## Gallus gallus Histone acetyltransferase (EP300)

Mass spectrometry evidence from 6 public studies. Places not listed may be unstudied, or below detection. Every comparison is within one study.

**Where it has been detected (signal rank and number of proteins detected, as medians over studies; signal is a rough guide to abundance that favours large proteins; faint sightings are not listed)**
bursa of Fabricius (Gallus gallus with Reticuloendotheliosis virus) [no. 1300 of 5600 (1 study)]
midbrain [no. 1700 of 5800 (1 study)]
DT40 cells [no. 3800 of 6100 (1 study)]
chondrogenic micromass culture [no. 3900 of 5900 (1 study)]

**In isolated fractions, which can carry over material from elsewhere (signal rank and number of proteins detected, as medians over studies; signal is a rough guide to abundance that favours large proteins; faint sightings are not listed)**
DT40 cells, chromatin [no. 1600 of 5700 (1 study)]

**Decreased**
day 15 vs day 1 of chondrogenic culture, in chondrogenic micromass cultures from chicken embryonic limb bud chondroprogenitor cells: quantified only in Day 1 (n=3)
day 6 vs day 1 of chondrogenic culture, in chondrogenic micromass cultures from chicken embryonic limb bud chondroprogenitor cells: 1.6-fold (n=3)

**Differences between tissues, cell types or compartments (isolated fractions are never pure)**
migrasomes (collagen) vs cell body, in Gallus gallus embryo cells: 1.5-fold lower (n=3)
migrasomes (trypsin) vs cell body, in Gallus gallus embryo cells: 1.7-fold lower (n=2)